Protein changes in muscle stem cells from geriatric versus young mice

Muscle stem cells (satellite cells) were sorted from mouse hindlimb muscles as alpha7-integrin positive, lineage-negative cells, and profiled by label-free data-independent acquisition. Cells from geriatric mice, near the end of the mouse lifespan, were compared with cells from young mice. Very old satellite cells are known to regenerate muscle poorly.

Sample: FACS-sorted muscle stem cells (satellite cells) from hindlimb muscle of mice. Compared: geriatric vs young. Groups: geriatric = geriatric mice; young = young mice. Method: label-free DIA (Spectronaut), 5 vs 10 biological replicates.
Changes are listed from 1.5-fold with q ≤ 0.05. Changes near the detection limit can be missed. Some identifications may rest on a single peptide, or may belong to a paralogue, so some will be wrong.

Of 5071 proteins tested, 2 were higher and 7 lower in “geriatric” than in “young”.

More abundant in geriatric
Ferritin heavy chain (Fth1): 3.1x; SUN domain-containing protein 2 (Sun2): 2.1x.

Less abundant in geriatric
Histone H1.5 (H1-5): 5.2x; Serine hydroxymethyltransferase, cytosolic (Shmt1): 3.9x; Filamin-C (Flnc): 3.3x; Phosphoserine aminotransferase (Psat1): 3.3x; Laminin subunit beta-1 (Lamb1): 3.2x; PDZ and LIM domain protein 4 (Pdlim4): 2.8x; D-3-phosphoglycerate dehydrogenase (Phgdh): 2.8x.

The first two enzymes of serine synthesis from glycolytic intermediates, Phgdh and Psat1, are lower in geriatric cells, as is Shmt1, which converts serine to glycine. Histone H1.5, laminin beta-1 and the actin-cytoskeleton proteins Filamin-C and Pdlim4 also fall, while ferritin heavy chain rises about three-fold.